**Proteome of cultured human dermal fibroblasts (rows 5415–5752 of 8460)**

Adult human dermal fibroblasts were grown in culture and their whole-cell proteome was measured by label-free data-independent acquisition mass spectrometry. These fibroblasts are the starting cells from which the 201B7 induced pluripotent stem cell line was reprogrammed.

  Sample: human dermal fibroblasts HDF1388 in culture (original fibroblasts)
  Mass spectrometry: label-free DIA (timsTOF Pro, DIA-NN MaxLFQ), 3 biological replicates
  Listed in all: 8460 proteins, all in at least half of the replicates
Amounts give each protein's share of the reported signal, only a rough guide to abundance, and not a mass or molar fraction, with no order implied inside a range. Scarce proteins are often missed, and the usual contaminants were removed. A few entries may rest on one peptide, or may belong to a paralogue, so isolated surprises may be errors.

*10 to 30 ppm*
  Putative UPF0607 protein ENSP00000383144 (A8MX80)
  Protein AAR2 homolog (AAR2)
  Protein AATF (AATF)
  ATP-binding cassette sub-family B member 10, mitochondrial (ABCB10)
  ATP-binding cassette sub-family C member 10 (ABCC10)
  Disintegrin and metalloproteinase domain-containing protein 15 (ADAM15)
  Alpha-2A adrenergic receptor (ADRA2A)
  AF4/FMR2 family member 4 (AFF4)
  Arf-GAP with GTPase, ANK repeat and PH domain-containing protein 3 (AGAP3)
  1-acyl-sn-glycerol-3-phosphate acyltransferase gamma (AGPAT3)
  Type-1 angiotensin II receptor-associated protein (AGTRAP)
  A-kinase anchor protein 10, mitochondrial (AKAP10)
  A-kinase anchor protein 13 (AKAP13)
  Alpha-methylacyl-CoA racemase (AMACR)
  Anaphase-promoting complex subunit 2 (ANAPC2)
  Anaphase-promoting complex subunit 5 (ANAPC5)
  tRNA endonuclease ANKZF1 (ANKZF1)
  Anillin (ANLN)
  AP-4 complex subunit mu-1 (AP4M1)
  AP-4 complex subunit sigma-1 (AP4S1)
  Amyloid beta precursor like protein 2 (APLP2)
  Rho guanine nucleotide exchange factor 10-like protein (ARHGEF10L)
  AT-rich interactive domain-containing protein 1A (ARID1A)
  Atlastin-1 (ATL1)
  ATP synthase mitochondrial F1 complex assembly factor 1 (ATPAF1)
  ATP synthase mitochondrial F1 complex assembly factor 2 (ATPAF2)
  UDP-GlcNAc:betaGal beta-1,3-N-acetylglucosaminyltransferase 9 (B3GNT9)
  Baculoviral IAP repeat-containing protein 2 (BIRC2)
  UPF0688 protein C1orf174 (C1orf174)
  Ashwin (C2orf49)
  UPF0538 protein C2orf76 (C2orf76)
  UPF0415 protein C7orf25 (C7orf25)
  Voltage-dependent T-type calcium channel subunit alpha-1H (CACNA1H)
  Cullin-associated NEDD8-dissociated protein 2 (CAND2)
  E3 ubiquitin-protein ligase CBL (CBL)
  E3 ubiquitin-protein ligase Hakai (CBLL1)
  Coiled-coil domain-containing protein 137 (CCDC137)
  Coiled-coil domain-containing protein 186 (CCDC186)
  Cerebral cavernous malformations 2 protein-like (CCM2L)
  Cyclin-K (CCNK)
  Cell cycle progression protein 1 (CCPG1)
  CD320 antigen (CD320)
  Anaphase-promoting complex subunit CDC26 (CDC26)
  Cyclin-dependent kinase 12 (CDK12)
  Threonylcarbamoyladenosine tRNA methylthiotransferase (CDKAL1)
  Cystic fibrosis transmembrane conductance regulator (CFTR)
  Chromodomain-helicase-DNA-binding protein 3 (CHD3)
  Carbohydrate sulfotransferase 3 (CHST3)
  CDGSH iron-sulfur domain-containing protein 3, mitochondrial (CISD3)
  Chemokine-like factor (CKLF)
  Polyribonucleotide 5'-hydroxyl-kinase Clp1 (CLP1)
  CCR4-NOT transcription complex subunit 8 (CNOT8)
  Contactin-associated protein-like 2 (CNTNAP2)
  Cordon-bleu protein-like 1 (COBLL1)
  Collagen alpha-1(XIII) chain (COL13A1)
  Collagen alpha-1(XXV) chain (COL25A1)
  Ubiquinone biosynthesis monooxygenase COQ6, mitochondrial (COQ6)
  Cytochrome c oxidase assembly protein COX19 (COX19)
  Copine-2 (CPNE2)
  CREB-regulated transcription coactivator 3 (CRTC3)
  Very large A-kinase anchor protein (CRYBG3)
  Casein kinase I isoform alpha (CSNK1A1)
  Casein kinase I isoform gamma-3 (CSNK1G3)
  Carboxy-terminal domain RNA polymerase II polypeptide A small phosphatase 2 (CTDSP2)
  CUE domain-containing protein 1 (CUEDC1)
  CWF19-like protein 1 (CWF19L1)
  NADH-cytochrome b5 reductase 2 (CYB5R2)
  dCTP pyrophosphatase 1 (DCTPP1)
  Probable ATP-dependent RNA helicase DDX49 (DDX49)
  Divergent protein kinase domain 1A (DIPK1A)
  Divergent protein kinase domain 2A (DIPK2A)
  DNA methyltransferase 1-associated protein 1 (DMAP1)
  Dynein axonemal heavy chain 7 (DNAH7)
  DnaJ homolog subfamily C member 17 (DNAJC17)
  DnaJ homolog subfamily C member 30, mitochondrial (DNAJC30)
  Dynein heavy chain domain-containing protein 1 (DNHD1)
  Dynamin-3 (DNM3)
  Dedicator of cytokinesis protein 6 (DOCK6)
  Protein DOP1B (DOP1B)
  Diphthine methyl ester synthase (DPH5)
  Dual serine/threonine and tyrosine protein kinase (DSTYK)
  Cytoplasmic dynein 2 heavy chain 1 (DYNC2H1)
  EEF1A lysine methyltransferase 2 (EEF1AKMT2)
  EF-hand calcium-binding domain-containing protein 12 (EFCAB12)
  Ephrin-A5 (EFNA5)
  Endosome/lysosome-associated apoptosis and autophagy regulator family member 2 (ELAPOR2)
  Elongin-A (ELOA)
  Elongator complex protein 4 (ELP4)
  GTPase Era, mitochondrial (ERAL1)
  General transcription and DNA repair factor IIH helicase subunit XPD (ERCC2)
  DNA excision repair protein ERCC-5 (ERCC5)
  3'-5' exoribonuclease 1 (ERI1)
  Coagulation factor XIII A chain (F13A1)
  Protein FAM135A (FAM135A)
  Protein FAM168A (FAM168A)
  Protein FAM177B (FAM177B)
  FAST kinase domain-containing protein 2, mitochondrial (FASTKD2)
  F-box only protein 3 (FBXO3)
  F-box/WD repeat-containing protein 8 (FBXW8)
  FGGY carbohydrate kinase domain-containing protein (FGGY)
  FHF complex subunit HOOK-interacting protein 2B (FHIP2B)
  Protein FMC1 homolog (FMC1)
  Flavin-containing monooxygenase 2 (FMO2)
  Protein FRG1 (FRG1)
  Polypeptide N-acetylgalactosaminyltransferase 11 (GALNT11)
  Inactive polypeptide N-acetylgalactosaminyltransferase-like protein 5 (GALNTL5)
  Neutral alpha-glucosidase C (GANC)
  GRIP and coiled-coil domain-containing protein 1 (GCC1)
  Gap junction gamma-1 protein (GJC1)
  D-glucuronyl C5-epimerase (GLCE)
  Glycine receptor subunit alpha-3 (GLRA3)
  N-acetylglucosamine-1-phosphotransferase subunits alpha/beta (GNPTAB)
  General transcription factor IIH subunit 4 (GTF2H4)
  HAUS augmin-like complex subunit 5 (HAUS5)
  Host cell factor 2 (HCFC2)
  Probable E3 ubiquitin-protein ligase HECTD4 (HECTD4)
  E3 ubiquitin-protein ligase HECW2 (HECW2)
  Probable helicase with zinc finger domain (HELZ)
  HIG1 domain family member 2A, mitochondrial (HIGD2A)
  Protein Hikeshi (HIKESHI)
  High mobility group nucleosome-binding domain-containing protein 4 (HMGN4)
  Histamine N-methyltransferase (HNMT)
  Heterogeneous nuclear ribonucleoprotein A1-like 2 (HNRNPA1L2)
  Heterogeneous nuclear ribonucleoprotein D-like (HNRNPDL)
  Heat shock factor-binding protein 1 (HSBP1)
  Iron-sulfur cluster co-chaperone protein HscB (HSCB)
  Putative heat shock protein HSP 90-alpha A4 (HSP90AA4P)
  Intraflagellar transport protein 56 (IFT56)
  Insulin-like growth factor 1 receptor (IGF1R)
  Integrator complex subunit 14 (INTS14)
  Integrator complex subunit 4 (INTS4)
  IQ motif and SEC7 domain-containing protein 3 (IQSEC3)
  Iron-sulfur cluster assembly 2 homolog, mitochondrial (ISCA2)
  KICSTOR complex protein ITFG2 (ITFG2)
  Integrin beta-3 (ITGB3)
  Inositol-tetrakisphosphate 1-kinase (ITPK1)
  Inositol 1,4,5-trisphosphate receptor-interacting protein (ITPRIP)
  Histone acetyltransferase KAT2B (KAT2B)
  Katanin p60 ATPase-containing subunit A-like 1 (KATNAL1)
  BTB/POZ domain-containing protein KCTD3 (KCTD3)
  BTB/POZ domain-containing protein KCTD9 (KCTD9)
  Kinesin-like protein KIF2C (KIF2C)
  Kinesin-like protein KIF3A (KIF3A)
  Kelch domain-containing protein 4 (KLHDC4)
  Kelch-like protein 42 (KLHL42)
  Kynureninase (KYNU)
  Serine/threonine-protein kinase LATS2 (LATS2)
  LETM1 domain-containing protein 1 (LETMD1)
  DNA ligase 1 (LIG1)
  LIM domain-containing protein 1 (LIMD1)
  Hormone-sensitive lipase (LIPE)
  Lysophosphatidylcholine acyltransferase 2 (LPCAT2)
  Leucine-rich repeat-containing protein 41 (LRRC41)
  Leucine zipper protein 2 (LUZP2)
  LYR motif-containing protein 1 (LYRM1)
  Lysosomal-trafficking regulator (LYST)
  Leucine zipper putative tumor suppressor 2 (LZTS2)
  Putative nucleotidyltransferase MAB21L1 (MAB21L1)
  Macoilin (MACO1)
  Mitochondrial assembly of ribosomal large subunit protein 1 (MALSU1)
  Mitogen-activated protein kinase kinase kinase 7 (MAP3K7)
  N6-Methyl-AMP deaminase (MAPDA)
  Mitogen-activated protein kinase 8 (MAPK8)
  Mannan-binding lectin serine protease 1 (MASP1)
  Malonyl-CoA-acyl carrier protein transacylase, mitochondrial (MCAT)
  Mitochondrial calcium uniporter regulator 1 (MCUR1)
  Midasin (MDN1)
  Mediator of RNA polymerase II transcription subunit 1 (MED1)
  Mediator of RNA polymerase II transcription subunit 27 (MED27)
  Mediator of RNA polymerase II transcription subunit 4 (MED4)
  E3 ubiquitin-protein ligase MIB1 (MIB1)
  MICAL-like protein 2 (MICALL2)
  Mitotic interactor and substrate of PLK1 (MISP)
  Myeloid leukemia factor 2 (MLF2)
  Protein ENL (MLLT1)
  Malonyl-CoA decarboxylase, mitochondrial (MLYCD)
  Adenylyltransferase and sulfurtransferase MOCS3 (MOCS3)
  ATPase MORC2 (MORC2)
  Mortality factor 4-like protein 1 (MORF4L1)
  M-phase phosphoprotein 8 (MPHOSPH8)
  Large ribosomal subunit protein uL2m (MRPL2)
  Large ribosomal subunit protein mL63 (MRPL57)
  RNA-binding protein Musashi homolog 2 (MSI2)
  NADH-ubiquinone oxidoreductase chain 1 (MT-ND1)
  Metallothionein-1F (MT1F)
  Myosin light chain kinase 3 (MYLK3)
  NEDD4-binding protein 1 (N4BP1)
  Probable N-acetyltransferase 14 (NAT14)
  Nuclear receptor coactivator 4 (NCOA4)
  Nuclear receptor corepressor 2 (NCOR2)
  Nectin-2 (NECTIN2)
  Nexilin (NEXN)
  Na(+)/H(+) exchange regulatory cofactor NHE-RF2 (NHERF2)
  NF-kappa-B inhibitor-interacting Ras-like protein 2 (NKIRAS2)
  NLR family member X1 (NLRX1)
  Nucleoside diphosphate kinase, mitochondrial (NME4)
  NmrA-like family domain-containing protein 1 (NMRAL1)
  Nucleolar protein 11 (NOL11)
  Nucleolar protein 8 (NOL8)
  NAD-capped RNA hydrolase NUDT12 (NUDT12)
  UDP-N-acetylglucosamine--peptide N-acetylglucosaminyltransferase 110 kDa subunit (OGT)
  Oncostatin-M-specific receptor subunit beta (OSMR)
  OTU domain-containing protein 7B (OTUD7B)
  P2X purinoceptor 4 (P2RX4)
  Peptidyl-glycine alpha-amidating monooxygenase (PAM)
  Partitioning defective 3 homolog (PARD3)
  Phenazine biosynthesis-like domain-containing protein (PBLD)
  Poly(rC)-binding protein 3 (PCBP3)
  Myomegalin (PDE4DIP)
  cGMP-specific 3',5'-cyclic phosphodiesterase (PDE5A)
  [Pyruvate dehydrogenase (acetyl-transferring)] kinase isozyme 2, mitochondrial (PDK2)
  p53 and DNA damage-regulated protein 1 (PDRG1)
  Peroxisome biogenesis factor 10 (PEX10)
  Peroxisome assembly protein 12 (PEX12)
  Peroxisomal membrane protein PEX16 (PEX16)
  Peroxisomal ATPase PEX6 (PEX6)
  CDP-diacylglycerol--glycerol-3-phosphate 3-phosphatidyltransferase, mitochondrial (PGS1)
  PHD finger protein 23 (PHF23)
  PH-interacting protein (PHIP)
  Phytanoyl-CoA dioxygenase, peroxisomal (PHYH)
  GPI alpha-1,2-mannosyltransferase 3 (PIGB)
  1-phosphatidylinositol 3-phosphate 5-kinase (PIKFYVE)
  Phosphatidylserine decarboxylase proenzyme, mitochondrial (PISD)
  Plakophilin-4 (PKP4)
  1-phosphatidylinositol 4,5-bisphosphate phosphodiesterase eta-1 (PLCH1)
  Phospholipase D2 (PLD2)
  Phospholipid scramblase 1 (PLSCR1)
  DNA-directed RNA polymerases I and III subunit RPAC2 (POLR1D)
  Protein O-linked-mannose beta-1,2-N-acetylglucosaminyltransferase 1 (POMGNT1)
  Peptidyl-prolyl cis-trans isomerase E (PPIE)
  DNA primase small subunit (PRIM1)
  Vitamin K-dependent protein S (PROS1)
  Exopolyphosphatase PRUNE1 (PRUNE1)
  Phosphatidylinositol 3,4,5-trisphosphate 3-phosphatase and dual-specificity protein phosphatase PTEN (PTEN)
  Prostaglandin reductase 3 (PTGR3)
  Peptidyl-tRNA hydrolase (PTRH1)
  Partner of Y14 and mago (PYM1)
  Ras-related protein Rab-28 (RAB28)
  Ras-related protein Rab-33B (RAB33B)
  Ras-related C3 botulinum toxin substrate 2 (RAC2)
  Cell cycle checkpoint protein RAD1 (RAD1)
  RAF proto-oncogene serine/threonine-protein kinase (RAF1)
  Ran-binding protein 10 (RANBP10)
  Ran guanine nucleotide release factor (RANGRF)
  RNA-binding protein 6 (RBM6)
  RNA exonuclease 4 (REXO4)
  Ral guanine nucleotide dissociation stimulator-like 2 (RGL2)
  Serine/threonine-protein kinase RIO1 (RIOK1)
  E3 ubiquitin-protein ligase RNF123 (RNF123)
  E3 ubiquitin-protein ligase RNF185 (RNF185)
  mRNA-capping enzyme (RNGTT)
  Inactive tyrosine-protein kinase transmembrane receptor ROR1 (ROR1)
  Ribonuclease P protein subunit p21 (RPP21)
  Pseudouridylate synthase RPUSD2 (RPUSD2)
  Ribosomal RNA-processing protein 7 homolog A (RRP7A)
  SAYSvFN domain-containing protein 1 (SAYSD1)
  Selenocysteine insertion sequence-binding protein 2-like (SECISBP2L)
  Selenoprotein K (SELENOK)
  Septin-6 (SEPTIN6)
  Secreted frizzled-related protein 1 (SFRP1)
  Vesicle transport protein SFT2C (SFT2D3)
  SH3 domain-binding protein 2 (SH3BP2)
  Natural resistance-associated macrophage protein 2 (SLC11A2)
  Excitatory amino acid transporter 1 (SLC1A3)
  Long-chain fatty acid transport protein 3 (SLC27A3)
  Sodium/nucleoside cotransporter 1 (SLC28A1)
  Adenosine 3'-phospho 5'-phosphosulfate transporter 2 (SLC35B3)
  GDP-fucose transporter 1 (SLC35C1)
  Solute carrier family 35 member E1 (SLC35E1)
  Zinc transporter ZIP1 (SLC39A1)
  Anion exchange protein 2 (SLC4A2)
  SWI/SNF-related matrix-associated actin-dependent regulator of chromatin subfamily A-like protein 1 (SMARCAL1)
  E3 ubiquitin-protein ligase SMURF1 (SMURF1)
  Alpha-synuclein (SNCA)
  Vinexin (SORBS3)
  Ankyrin repeat domain-containing protein SOWAHC (SOWAHC)
  Sperm-associated antigen 17 (SPAG17)
  Msx2-interacting protein (SPEN)
  Sphingosine kinase 2 (SPHK2)
  Signal peptide peptidase-like 2B (SPPL2B)
  Helicase SRCAP (SRCAP)
  Serine/threonine-protein kinase 17B (STK17B)
  Serine/threonine-protein kinase 32C (STK32C)
  Syntaxin-17 (STX17)
  Nesprin-2 (SYNE2)
  Protein TANC2 (TANC2)
  TBC1 domain family member 10A (TBC1D10A)
  Tyrosyl-DNA phosphodiesterase 1 (TDP1)
  Tudor domain-containing protein 7 (TDRD7)
  Teneurin-3 (TENM3)
  TGF-beta receptor type-1 (TGFBR1)
  TIR domain-containing adapter molecule 1 (TICAM1)
  Tigger transposable element-derived protein 4 (TIGD4)
  Mitochondrial import inner membrane translocase subunit Tim21 (TIMM21)
  Tight junction protein 1 (TJP1)
  Protein lifeguard 3 (TMBIM1)
  Transmembrane and coiled-coil domain-containing protein 4 (TMCO4)
  Transmembrane protein 19 (TMEM19)
  Transmembrane protein 231 (TMEM231)
  Transmembrane protein 242 (TMEM242)
  Membralin (TMEM259)
  Transmembrane protein 41A (TMEM41A)
  Transmembrane protein 47 (TMEM47)
  Trimethyllysine dioxygenase, mitochondrial (TMLHE)
  Tumor necrosis factor alpha-induced protein 8-like protein 3 (TNFAIP8L3)
  DNA topoisomerase 3-beta-1 (TOP3B)
  Torsin-2A (TOR2A)
  EKC/KEOPS complex subunit TPRKB (TPRKB)
  TNF receptor-associated factor 6 (TRAF6)
  E3 ubiquitin-protein ligase TRIM11 (TRIM11)
  E3 ubiquitin-protein ligase TRIM65 (TRIM65)
  tRNA (guanine(27)-N(2))-dimethyltransferase (TRMT1L)
  tRNA (adenine(58)-N(1))-methyltransferase non-catalytic subunit TRM6 (TRMT6)
  TELO2-interacting protein 2 (TTI2)
  Gamma-tubulin complex component 6 (TUBGCP6)
  Dolichyl-diphosphooligosaccharide--protein glycosyltransferase subunit TUSC3 (TUSC3)
  Thioredoxin domain-containing protein 15 (TXNDC15)
  Ubiquitin-conjugating enzyme E2 B (UBE2B)
  Ubiquitin-like protein 7 (UBL7)
  Ubinuclein-1 (UBN1)
  Uridine phosphorylase 1 (UPP1)
  Up-regulator of cell proliferation (URGCP)
  Uronyl 2-sulfotransferase (UST)
  Something about silencing protein 10 (UTP3)
  U3 small nucleolar RNA-associated protein 6 homolog (UTP6)
  UV radiation resistance-associated gene protein (UVRAG)
  WD repeat-containing protein 35 (WDR35)
  WD repeat-containing protein 74 (WDR74)
  WD repeat, SAM and U-box domain-containing protein 1 (WDSUB1)
  Protein Wiz (WIZ)
  WW domain-containing transcription regulator protein 1 (WWTR1)
  Zinc finger CCCH domain-containing protein 18 (ZC3H18)
  Zinc finger CCHC domain-containing protein 8 (ZCCHC8)
  Zinc finger E-box-binding homeobox 2 (ZEB2)
  Zinc finger protein 143 (ZNF143)
  Zinc finger protein 503 (ZNF503)
  Cytoplasmic 60S subunit biogenesis factor ZNF622 (ZNF622)
  Zinc finger protein 740 (ZNF740)